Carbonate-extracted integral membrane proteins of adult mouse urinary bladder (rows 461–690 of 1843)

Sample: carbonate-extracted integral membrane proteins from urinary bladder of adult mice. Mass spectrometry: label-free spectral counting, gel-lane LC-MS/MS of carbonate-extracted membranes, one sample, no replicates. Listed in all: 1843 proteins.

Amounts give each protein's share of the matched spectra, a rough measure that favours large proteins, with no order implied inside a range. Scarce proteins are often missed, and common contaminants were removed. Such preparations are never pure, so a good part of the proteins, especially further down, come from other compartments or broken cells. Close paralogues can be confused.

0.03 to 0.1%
{"gene": "Abcc1", "description": "Multidrug resistance-associated protein 1", "usual location": "cell membrane and basolateral cell membrane"}
{"gene": "Abce1", "description": "ATP-binding cassette sub-family E member 1", "usual location": "cytoplasm and mitochondrion"}
{"gene": "Acadm", "description": "Medium-chain specific acyl-CoA dehydrogenase, mitochondrial", "usual location": "mitochondrion"}
{"gene": "Acads", "description": "Short-chain specific acyl-CoA dehydrogenase, mitochondrial", "usual location": "mitochondrion"}
{"gene": "Acsf2", "description": "Medium-chain acyl-CoA ligase ACSF2, mitochondrial", "usual location": "mitochondrion"}
{"gene": "Actn3", "description": "Alpha-actinin-3", "usual location": ""}
{"gene": "Adam10", "description": "Disintegrin and metalloproteinase domain-containing protein 10", "usual location": "cell membrane and Golgi"}
{"gene": "Add1", "description": "Alpha-adducin", "usual location": "cytoplasm and cytoskeleton"}
{"gene": "Adh7", "description": "All-trans-retinol dehydrogenase [NAD(+)] ADH7", "usual location": "cytoplasm"}
{"gene": "Aldh1b1", "description": "Aldehyde dehydrogenase X, mitochondrial", "usual location": "mitochondrion"}
{"gene": "Aldh3b1", "description": "Aldehyde dehydrogenase family 3 member B1", "usual location": "cell membrane"}
{"gene": "Alg2", "description": "Alpha-1,3/1,6-mannosyltransferase ALG2", "usual location": "endoplasmic reticulum"}
{"gene": "Alpl", "description": "Alkaline phosphatase, tissue-nonspecific isozyme", "usual location": "cell membrane and extracellular vesicle membrane"}
{"gene": "Anxa4", "description": "Annexin A4", "usual location": "zymogen granule membrane"}
{"gene": "Apoa1", "description": "Apolipoprotein A-I", "usual location": "secreted"}
{"gene": "Aqp1", "description": "Aquaporin-1", "usual location": "cell membrane"}
{"gene": "Arhgap1", "description": "Rho GTPase-activating protein 1", "usual location": "cytoplasm"}
{"gene": "Arl8b", "description": "ADP-ribosylation factor-like protein 8B", "usual location": "late endosome membrane and lysosome"}
{"gene": "Armc10", "description": "Armadillo repeat-containing protein 10", "usual location": "endoplasmic reticulum and mitochondrion"}
{"gene": "Arpc1b", "description": "Actin-related protein 2/3 complex subunit 1B", "usual location": "cytoplasm and cytoskeleton"}
{"gene": "Aspn", "description": "Asporin", "usual location": "secreted and extracellular space"}
{"gene": "Atad1", "description": "Outer mitochondrial transmembrane helix translocase", "usual location": "mitochondrion and peroxisome"}
{"gene": "Atp1b3", "description": "Sodium/potassium-transporting ATPase subunit beta-3", "usual location": "apical cell membrane and basolateral cell membrane"}
{"gene": "Atp2b2", "description": "Plasma membrane calcium-transporting ATPase 2", "usual location": "cell membrane and apical cell membrane"}
{"gene": "Atp5mg", "description": "ATP synthase F(0) complex subunit g, mitochondrial", "usual location": "mitochondrion"}
{"gene": "Atp5po", "description": "ATP synthase peripheral stalk subunit OSCP, mitochondrial", "usual location": "mitochondrion"}
{"gene": "Atp6v0a1", "description": "V-type proton ATPase 116 kDa subunit a 1", "usual location": "cytoplasmic vesicle and clathrin-coated vesicle membrane"}
{"gene": "Atp6v0d1", "description": "V-type proton ATPase subunit d 1", "usual location": "membrane and lysosome"}
{"gene": "Atp6v1a", "description": "V-type proton ATPase catalytic subunit A", "usual location": "cytoplasm and cytosol"}
{"gene": "Bcam", "description": "Basal cell adhesion molecule", "usual location": "cell membrane"}
{"gene": "Bcl2l13", "description": "Bcl-2-like protein 13", "usual location": "mitochondrion"}
{"gene": "Bcs1l", "description": "Mitochondrial chaperone BCS1", "usual location": "mitochondrion"}
{"gene": "Bsg", "description": "Basigin", "usual location": "cell membrane and photoreceptor inner segment"}
{"gene": "Ca3", "description": "Carbonic anhydrase 3", "usual location": "cytoplasm"}
{"gene": "Capn2", "description": "Calpain-2 catalytic subunit", "usual location": "cytoplasm and cell membrane"}
{"gene": "Cavin2", "description": "Caveolae-associated protein 2", "usual location": "cytoplasm and cytosol"}
{"gene": "Cavin3", "description": "Caveolae-associated protein 3", "usual location": "cytoplasm and cytosol"}
{"gene": "Cbr2", "description": "Carbonyl reductase [NADPH] 2", "usual location": "mitochondrion"}
{"gene": "Cct3", "description": "T-complex protein 1 subunit gamma", "usual location": "cytoplasm"}
{"gene": "Cct7", "description": "T-complex protein 1 subunit eta", "usual location": "cytoplasm"}
{"gene": "Cd163", "description": "Scavenger receptor cysteine-rich type 1 protein M130", "usual location": "secreted and cell membrane"}
{"gene": "Cds2", "description": "Phosphatidate cytidylyltransferase 2", "usual location": "endoplasmic reticulum"}
{"gene": "Chchd6", "description": "MICOS complex subunit Mic25", "usual location": "mitochondrion"}
{"gene": "Chp1", "description": "Calcineurin B homologous protein 1", "usual location": "nucleus and cytoplasm"}
{"gene": "Cisd1", "description": "CDGSH iron-sulfur domain-containing protein 1", "usual location": "mitochondrion"}
{"gene": "Ckm", "description": "Creatine kinase M-type", "usual location": "cytoplasm"}
{"gene": "Ckmt1", "description": "Creatine kinase U-type, mitochondrial", "usual location": "mitochondrion"}
{"gene": "Cnp", "description": "2',3'-cyclic-nucleotide 3'-phosphodiesterase", "usual location": "membrane and melanosome"}
{"gene": "Col15a1", "description": "Collagen alpha-1(XV) chain", "usual location": "secreted and extracellular space"}
{"gene": "Col4a2", "description": "Collagen alpha-2(IV) chain", "usual location": "secreted and extracellular space"}
{"gene": "Comt", "description": "Catechol O-methyltransferase", "usual location": "cytoplasm and cell membrane"}
{"gene": "Copb1", "description": "Coatomer subunit beta", "usual location": "cytoplasm and Golgi"}
{"gene": "Cox6a1", "description": "Cytochrome c oxidase subunit 6A1, mitochondrial", "usual location": "mitochondrion"}
{"gene": "Cox6b1", "description": "Cytochrome c oxidase subunit 6B1", "usual location": "mitochondrion"}
{"gene": "Cox6c", "description": "Cytochrome c oxidase subunit 6C", "usual location": "mitochondrion"}
{"gene": "Cpd", "description": "Carboxypeptidase D", "usual location": "cell membrane"}
{"gene": "Cyb5a", "description": "Cytochrome b5", "usual location": "endoplasmic reticulum and microsome membrane"}
{"gene": "Cyb5r1", "description": "NADH-cytochrome b5 reductase 1", "usual location": "membrane"}
{"gene": "Dcakd", "description": "Dephospho-CoA kinase domain-containing protein", "usual location": ""}
{"gene": "Ddx3x", "description": "ATP-dependent RNA helicase DDX3X", "usual location": "cell membrane and nucleus"}
{"gene": "Ddx5", "description": "Probable ATP-dependent RNA helicase DDX5", "usual location": "nucleus and nucleolus"}
{"gene": "Decr2", "description": "Peroxisomal 2,4-dienoyl-CoA reductase [(3E)-enoyl-CoA-producing]", "usual location": "peroxisome"}
{"gene": "Dhrs1", "description": "Dehydrogenase/reductase SDR family member 1", "usual location": "endoplasmic reticulum"}
{"gene": "Dhrs7", "description": "Dehydrogenase/reductase SDR family member 7", "usual location": "endoplasmic reticulum"}
{"gene": "Dpt", "description": "Dermatopontin", "usual location": "secreted and extracellular space"}
{"gene": "Dpysl2", "description": "Dihydropyrimidinase-related protein 2", "usual location": "cytoplasm and cytosol"}
{"gene": "Dstn", "description": "Destrin", "usual location": ""}
{"gene": "Echs1", "description": "Enoyl-CoA hydratase, mitochondrial", "usual location": "mitochondrion"}
{"gene": "Eci1", "description": "Enoyl-CoA delta isomerase 1, mitochondrial", "usual location": "mitochondrion"}
{"gene": "Eef1g", "description": "Elongation factor 1-gamma", "usual location": ""}
{"gene": "Enpp3", "description": "Ectonucleotide pyrophosphatase/phosphodiesterase family member 3", "usual location": "cell membrane and apical cell membrane"}
{"gene": "Eprs1", "description": "Bifunctional glutamate/proline--tRNA ligase", "usual location": "cytoplasm and cytosol"}
{"gene": "Erlin1", "description": "Erlin-1", "usual location": "endoplasmic reticulum"}
{"gene": "Etfa", "description": "Electron transfer flavoprotein subunit alpha, mitochondrial", "usual location": "mitochondrion"}
{"gene": "Fabp4", "description": "Fatty acid-binding protein, adipocyte", "usual location": "cytoplasm and nucleus"}
{"gene": "Fam162a", "description": "Protein FAM162A", "usual location": "mitochondrion"}
{"gene": "Farp1", "description": "FERM, ARHGEF and pleckstrin domain-containing protein 1", "usual location": "cell membrane and synapse"}
{"gene": "Fga", "description": "Fibrinogen alpha chain", "usual location": "secreted"}
{"gene": "Fgb", "description": "Fibrinogen beta chain", "usual location": "secreted"}
{"gene": "Fh", "description": "Fumarate hydratase, mitochondrial", "usual location": "mitochondrion and cytoplasm"}
{"gene": "G6pdx", "description": "Glucose-6-phosphate 1-dehydrogenase X", "usual location": "cytoplasm and cytosol"}
{"gene": "Gnai1", "description": "Guanine nucleotide-binding protein G(i) subunit alpha-1", "usual location": "nucleus and cytoplasm"}
{"gene": "Gnai3", "description": "Guanine nucleotide-binding protein G(i) subunit alpha-3", "usual location": "cytoplasm and cell membrane"}
{"gene": "Gnaq", "description": "Guanine nucleotide-binding protein G(q) subunit alpha", "usual location": "cell membrane and Golgi"}
{"gene": "Golga5", "description": "Golgin subfamily A member 5", "usual location": "Golgi"}
{"gene": "Gpam", "description": "Glycerol-3-phosphate acyltransferase 1, mitochondrial", "usual location": "mitochondrion"}
{"gene": "Gpc4", "description": "Glypican-4", "usual location": "cell membrane and secreted"}
{"gene": "Gsta4", "description": "Glutathione S-transferase A4", "usual location": "cytoplasm"}
{"gene": "H2ax", "description": "Histone H2AX", "usual location": "nucleus and chromosome"}
{"gene": "Hacd3", "description": "Very-long-chain (3R)-3-hydroxyacyl-CoA dehydratase 3", "usual location": "endoplasmic reticulum"}
{"gene": "Hadh", "description": "Hydroxyacyl-coenzyme A dehydrogenase, mitochondrial", "usual location": "mitochondrion and nucleus"}
{"gene": "Hnrnpm", "description": "Heterogeneous nuclear ribonucleoprotein M", "usual location": "nucleus"}
{"gene": "Hsd11b1", "description": "11-beta-hydroxysteroid dehydrogenase 1", "usual location": "endoplasmic reticulum"}
{"gene": "Hsp90aa1", "description": "Heat shock protein HSP 90-alpha", "usual location": "nucleus and cytoplasm"}
{"gene": "Hyou1", "description": "Hypoxia up-regulated protein 1", "usual location": "endoplasmic reticulum"}
{"gene": "Iars2", "description": "Isoleucine--tRNA ligase, mitochondrial", "usual location": "mitochondrion"}
{"gene": "Idh3a", "description": "Isocitrate dehydrogenase [NAD] subunit alpha, mitochondrial", "usual location": "mitochondrion"}
{"gene": "Ilvbl", "description": "2-hydroxyacyl-CoA lyase 2", "usual location": "endoplasmic reticulum"}
{"gene": "Inpp5a", "description": "Inositol polyphosphate-5-phosphatase A", "usual location": "cell membrane and cell projection"}
{"gene": "Itga2", "description": "Integrin alpha-2", "usual location": "membrane"}
{"gene": "Itga6", "description": "Integrin alpha-6", "usual location": "cell membrane"}
{"gene": "Ivd", "description": "Isovaleryl-CoA dehydrogenase, mitochondrial", "usual location": "mitochondrion"}
{"gene": "Jup", "description": "Junction plakoglobin", "usual location": "cell junction and adherens junction"}
{"gene": "Kank2", "description": "KN motif and ankyrin repeat domain-containing protein 2", "usual location": "cytoplasm and mitochondrion"}
{"gene": "Kpnb1", "description": "Importin subunit beta-1", "usual location": "cytoplasm and nucleus"}
{"gene": "Lims1", "description": "LIM and senescent cell antigen-like-containing domain protein 1", "usual location": "cell junction and focal adhesion"}
{"gene": "Lmcd1", "description": "LIM and cysteine-rich domains protein 1", "usual location": "cytoplasm and nucleus"}
{"gene": "Lmf2", "description": "Lipase maturation factor 2", "usual location": "endoplasmic reticulum"}
{"gene": "Lmod1", "description": "Leiomodin-1", "usual location": "cytoplasm and myofibril"}
{"gene": "Lrrc59", "description": "Leucine-rich repeat-containing protein 59", "usual location": "microsome membrane and endoplasmic reticulum"}
{"gene": "Lta4h", "description": "Leukotriene A-4 hydrolase", "usual location": "cytoplasm"}
{"gene": "Man1a1", "description": "Mannosyl-oligosaccharide 1,2-alpha-mannosidase IA", "usual location": "Golgi"}
{"gene": "Mavs", "description": "Mitochondrial antiviral-signaling protein", "usual location": "mitochondrion and peroxisome"}
{"gene": "Mccc2", "description": "Methylcrotonoyl-CoA carboxylase beta chain, mitochondrial", "usual location": "mitochondrion"}
{"gene": "Mfn1", "description": "Mitofusin-1", "usual location": "mitochondrion"}
{"gene": "Mfn2", "description": "Mitofusin-2", "usual location": "mitochondrion"}
{"gene": "Mgst3", "description": "Glutathione S-transferase 3, mitochondrial", "usual location": "mitochondrion"}
{"gene": "Mia2", "description": "Melanoma inhibitory activity protein 2", "usual location": "endoplasmic reticulum"}
{"gene": "Mia3", "description": "Transport and Golgi organization protein 1 homolog", "usual location": "endoplasmic reticulum"}
{"gene": "Micu1", "description": "Calcium uptake protein 1, mitochondrial", "usual location": "mitochondrion"}
{"gene": "Mlec", "description": "Malectin", "usual location": "endoplasmic reticulum"}
{"gene": "Mpc2", "description": "Mitochondrial pyruvate carrier 2", "usual location": "mitochondrion"}
{"gene": "Mtch1", "description": "Mitochondrial carrier homolog 1", "usual location": "mitochondrion"}
{"gene": "Mthfd1l", "description": "Monofunctional C1-tetrahydrofolate synthase, mitochondrial", "usual location": "mitochondrion"}
{"gene": "Mtnd5", "description": "NADH-ubiquinone oxidoreductase chain 5", "usual location": "mitochondrion"}
{"gene": "Mtx1", "description": "Metaxin-1", "usual location": "mitochondrion"}
{"gene": "Mup11", "description": "Major urinary protein 11", "usual location": "secreted"}
{"gene": "Myadm", "description": "Myeloid-associated differentiation marker", "usual location": "membrane"}
{"gene": "Myl6", "description": "Myosin light polypeptide 6", "usual location": ""}
{"gene": "Myo1b", "description": "Unconventional myosin-Ib", "usual location": ""}
{"gene": "Myo1d", "description": "Unconventional myosin-Id", "usual location": "cytoplasm and perikaryon"}
{"gene": "Naalad2", "description": "N-acetylated-alpha-linked acidic dipeptidase 2", "usual location": "cell membrane"}
{"gene": "Nbas", "description": "Neuroblastoma amplified sequence", "usual location": ""}
{"gene": "Ndufa13", "description": "NADH dehydrogenase [ubiquinone] 1 alpha subcomplex subunit 13", "usual location": "mitochondrion and nucleus"}
{"gene": "Ndufa5", "description": "NADH dehydrogenase [ubiquinone] 1 alpha subcomplex subunit 5", "usual location": "mitochondrion"}
{"gene": "Ndufa6", "description": "NADH dehydrogenase [ubiquinone] 1 alpha subcomplex subunit 6", "usual location": "mitochondrion"}
{"gene": "Ndufa8", "description": "NADH dehydrogenase [ubiquinone] 1 alpha subcomplex subunit 8", "usual location": "mitochondrion"}
{"gene": "Ndufb10", "description": "NADH dehydrogenase [ubiquinone] 1 beta subcomplex subunit 10", "usual location": "mitochondrion"}
{"gene": "Ndufb5", "description": "NADH dehydrogenase [ubiquinone] 1 beta subcomplex subunit 5, mitochondrial", "usual location": "mitochondrion"}
{"gene": "Ndufb6", "description": "NADH dehydrogenase [ubiquinone] 1 beta subcomplex subunit 6", "usual location": "mitochondrion"}
{"gene": "Ndufb9", "description": "NADH dehydrogenase [ubiquinone] 1 beta subcomplex subunit 9", "usual location": "mitochondrion"}
{"gene": "Ndufc2", "description": "NADH dehydrogenase [ubiquinone] 1 subunit C2", "usual location": "mitochondrion"}
{"gene": "Ndufs7", "description": "NADH dehydrogenase [ubiquinone] iron-sulfur protein 7, mitochondrial", "usual location": "mitochondrion"}
{"gene": "Ndufs8", "description": "NADH dehydrogenase [ubiquinone] iron-sulfur protein 8, mitochondrial", "usual location": "mitochondrion"}
{"gene": "Ndufv2", "description": "NADH dehydrogenase [ubiquinone] flavoprotein 2, mitochondrial", "usual location": "mitochondrion"}
{"gene": "Nedd4", "description": "E3 ubiquitin-protein ligase NEDD4", "usual location": "cytoplasm and nucleus"}
{"gene": "Nptn", "description": "Neuroplastin", "usual location": "cell membrane and postsynaptic density"}
{"gene": "Nrp2", "description": "Neuropilin-2", "usual location": "membrane"}
{"gene": "Nsdhl", "description": "Sterol-4-alpha-carboxylate 3-dehydrogenase, decarboxylating", "usual location": "endoplasmic reticulum and lipid droplet"}
{"gene": "Nsf", "description": "Vesicle-fusing ATPase", "usual location": "cytoplasm"}
{"gene": "Oxct1", "description": "Succinyl-CoA:3-ketoacid coenzyme A transferase 1, mitochondrial", "usual location": "mitochondrion"}
{"gene": "P2rx1", "description": "P2X purinoceptor 1", "usual location": "cell membrane"}
{"gene": "Palld", "description": "Palladin", "usual location": "cytoplasm and cytoskeleton"}
{"gene": "Parva", "description": "Alpha-parvin", "usual location": "cell junction and focal adhesion"}
{"gene": "Pbxip1", "description": "Pre-B-cell leukemia transcription factor-interacting protein 1", "usual location": "cytoplasm and cytoskeleton"}
{"gene": "Pck2", "description": "Phosphoenolpyruvate carboxykinase [GTP], mitochondrial", "usual location": "mitochondrion"}
{"gene": "Pdcd6ip", "description": "Programmed cell death 6-interacting protein", "usual location": "cytoplasm and cytosol"}
{"gene": "Pde5a", "description": "cGMP-specific 3',5'-cyclic phosphodiesterase", "usual location": ""}
{"gene": "Pdia6", "description": "Protein disulfide-isomerase A6", "usual location": "endoplasmic reticulum and cell membrane"}
{"gene": "Pdlim3", "description": "PDZ and LIM domain protein 3", "usual location": "cytoplasm and myofibril"}
{"gene": "Pfn1", "description": "Profilin-1", "usual location": "cytoplasm and cytoskeleton"}
{"gene": "Pigs", "description": "GPI-anchor transamidase component PIGS", "usual location": "endoplasmic reticulum"}
{"gene": "Plcb4", "description": "1-phosphatidylinositol 4,5-bisphosphate phosphodiesterase", "usual location": ""}
{"gene": "Ppia", "description": "Peptidyl-prolyl cis-trans isomerase A", "usual location": "cytoplasm and secreted"}
{"gene": "Ppox", "description": "Protoporphyrinogen oxidase", "usual location": "mitochondrion"}
{"gene": "Prkacb", "description": "cAMP-dependent protein kinase catalytic subunit beta", "usual location": "cytoplasm and cell membrane"}
{"gene": "Prkcb", "description": "Protein kinase C beta type", "usual location": "cytoplasm and nucleus"}
{"gene": "Prxl2a", "description": "Peroxiredoxin-like 2A", "usual location": "cytoplasm and secreted"}
{"gene": "Pygm", "description": "Glycogen phosphorylase, muscle form", "usual location": ""}
{"gene": "Pzp", "description": "Pregnancy zone protein", "usual location": "secreted"}
{"gene": "Rab10", "description": "Ras-related protein Rab-10", "usual location": "cytoplasmic vesicle membrane and Golgi"}
{"gene": "Rab11fip5", "description": "Rab11 family-interacting protein 5", "usual location": "cytoplasm and recycling endosome membrane"}
{"gene": "Rab35", "description": "Ras-related protein Rab-35", "usual location": "cell membrane and membrane"}
{"gene": "Rab5c", "description": "Ras-related protein Rab-5C", "usual location": "cell membrane and early endosome membrane"}
{"gene": "Rab6a", "description": "Ras-related protein Rab-6A", "usual location": "Golgi and cytoplasmic vesicle"}
{"gene": "Rac1", "description": "Ras-related C3 botulinum toxin substrate 1", "usual location": "cell membrane and melanosome"}
{"gene": "Rala", "description": "Ras-related protein Ral-A", "usual location": "cell membrane and cleavage furrow"}
{"gene": "Rdh14", "description": "Retinol dehydrogenase 14", "usual location": ""}
{"gene": "Rhog", "description": "Rho-related GTP-binding protein RhoG", "usual location": "cell membrane"}
{"gene": "Rmdn3", "description": "Regulator of microtubule dynamics protein 3", "usual location": "mitochondrion and cytoplasm"}
{"gene": "Rpl10a", "description": "Large ribosomal subunit protein uL1", "usual location": "cytoplasm"}
{"gene": "Rpl15", "description": "Large ribosomal subunit protein eL15", "usual location": "cytoplasm"}
{"gene": "Rpl17", "description": "Large ribosomal subunit protein uL22", "usual location": "cytoplasm"}
{"gene": "Rpl18a", "description": "Large ribosomal subunit protein eL20", "usual location": "cytoplasm"}
{"gene": "Rpl28", "description": "Large ribosomal subunit protein eL28", "usual location": "cytoplasm"}
{"gene": "Rpl5", "description": "Large ribosomal subunit protein uL18", "usual location": "cytoplasm and nucleus"}
{"gene": "Rps3a", "description": "Small ribosomal subunit protein eS1", "usual location": "cytoplasm and nucleus"}
{"gene": "Rps4x", "description": "Small ribosomal subunit protein eS4", "usual location": "cytoplasm and nucleus"}
{"gene": "Rps5", "description": "Small ribosomal subunit protein uS7", "usual location": "cytoplasm and nucleus"}
{"gene": "Rps9", "description": "Small ribosomal subunit protein uS4", "usual location": "cytoplasm and nucleus"}
{"gene": "Sdhb", "description": "Succinate dehydrogenase [ubiquinone] iron-sulfur subunit, mitochondrial", "usual location": "mitochondrion"}
{"gene": "Sec31a", "description": "Protein transport protein Sec31A", "usual location": "cytoplasm and cytoplasmic vesicle"}
{"gene": "Sel1l", "description": "Protein sel-1 homolog 1", "usual location": "endoplasmic reticulum"}
{"gene": "Septin2", "description": "Septin-2", "usual location": "cytoplasm and cytoskeleton"}
{"gene": "Septin7", "description": "Septin-7", "usual location": "cytoplasm and chromosome"}
{"gene": "Serpina1d", "description": "Alpha-1-antitrypsin 1-4", "usual location": "secreted"}
{"gene": "Serpina3k", "description": "Serine protease inhibitor A3K", "usual location": "secreted"}
{"gene": "Sgcd", "description": "Delta-sarcoglycan", "usual location": "cell membrane and sarcolemma"}
{"gene": "Shmt2", "description": "Serine hydroxymethyltransferase, mitochondrial", "usual location": "mitochondrion and cytoplasm"}
{"gene": "Siglec1", "description": "Sialoadhesin", "usual location": "cell membrane and secreted"}
{"gene": "Slc25a46", "description": "Mitochondrial outer membrane protein SLC25A46", "usual location": "mitochondrion"}
{"gene": "Slc44a2", "description": "Choline transporter-like protein 2", "usual location": "cell membrane and mitochondrion"}
{"gene": "Smpd2", "description": "Sphingomyelin phosphodiesterase 2", "usual location": "cell membrane"}
{"gene": "Sorbs1", "description": "Sorbin and SH3 domain-containing protein 1", "usual location": "cell junction and adherens junction"}
{"gene": "Sorcs2", "description": "VPS10 domain-containing receptor SorCS2", "usual location": "cell membrane and cell projection"}
{"gene": "Sptlc1", "description": "Serine palmitoyltransferase 1", "usual location": "endoplasmic reticulum"}
{"gene": "Sptlc3", "description": "Serine palmitoyltransferase 3", "usual location": "endoplasmic reticulum"}
{"gene": "Srpra", "description": "Signal recognition particle receptor subunit alpha", "usual location": "endoplasmic reticulum"}
{"gene": "Srprb", "description": "Signal recognition particle receptor subunit beta", "usual location": "endoplasmic reticulum"}
{"gene": "Steap3", "description": "Metalloreductase STEAP3", "usual location": "endosome membrane"}
{"gene": "Stx12", "description": "Syntaxin-12", "usual location": "endosome membrane and Golgi"}
{"gene": "Suclg2", "description": "Succinate--CoA ligase [GDP-forming] subunit beta, mitochondrial", "usual location": "mitochondrion"}
{"gene": "Surf4", "description": "Surfeit locus protein 4", "usual location": "endoplasmic reticulum and Golgi"}
{"gene": "Tbl2", "description": "Transducin beta-like protein 2", "usual location": ""}
{"gene": "Tes", "description": "Testin", "usual location": "cytoplasm and cell junction"}
{"gene": "Timm50", "description": "Mitochondrial import inner membrane translocase subunit TIM50", "usual location": "mitochondrion"}
{"gene": "Tm9sf4", "description": "Transmembrane 9 superfamily member 4", "usual location": "membrane and Golgi"}
{"gene": "Tmed2", "description": "Transmembrane emp24 domain-containing protein 2", "usual location": "cytoplasmic vesicle membrane and cytoplasmic vesicle"}
{"gene": "Tmem214", "description": "Transmembrane protein 214", "usual location": "endoplasmic reticulum"}
{"gene": "Tomm40", "description": "Mitochondrial import receptor subunit TOM40 homolog", "usual location": "mitochondrion"}
{"gene": "Tpi1", "description": "Triosephosphate isomerase", "usual location": "cytoplasm"}
{"gene": "Trpv2", "description": "Transient receptor potential cation channel subfamily V member 2", "usual location": "cell membrane and cytoplasm"}
{"gene": "Tspo", "description": "Translocator protein", "usual location": "mitochondrion and membrane"}
{"gene": "Ufl1", "description": "E3 UFM1-protein ligase 1", "usual location": "endoplasmic reticulum and cytoplasm"}
{"gene": "Ugp2", "description": "UTP--glucose-1-phosphate uridylyltransferase", "usual location": "cytoplasm"}
{"gene": "Upk3a", "description": "Uroplakin-3a", "usual location": "endoplasmic reticulum"}
{"gene": "Vwa8", "description": "von Willebrand factor A domain-containing protein 8", "usual location": "mitochondrion"}
{"gene": "Ywhab", "description": "14-3-3 protein beta/alpha", "usual location": "cytoplasm and melanosome"}
{"gene": "Ywhae", "description": "14-3-3 protein epsilon", "usual location": "nucleus and cytoplasm"}
{"gene": "Ywhag", "description": "14-3-3 protein gamma", "usual location": "cytoplasm and cytosol"}